CD630_26130, Peptidase, M24 family in Clostridioides difficile

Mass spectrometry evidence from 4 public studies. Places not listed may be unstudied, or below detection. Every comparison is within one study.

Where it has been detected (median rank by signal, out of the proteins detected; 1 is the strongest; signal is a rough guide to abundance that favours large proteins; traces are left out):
cultured cells  no. 95 of 1600 (3 studies, 47 to 160)
cultured cells (Clostridioides difficile with Agathobacter rectalis)  no. 100 of 1700 (1 study)

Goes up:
Clostridioides difficile 630 grown anaerobically in mGAM medium | co-culture with Agathobacter rectalis vs mono-culture | 1.8-fold (n=4)

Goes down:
spores of Clostridioides difficile 630 vs vegetative cells of Clostridioides difficile 630 grown in culture | spores vs vegetative cells | 2.2-fold (n=3)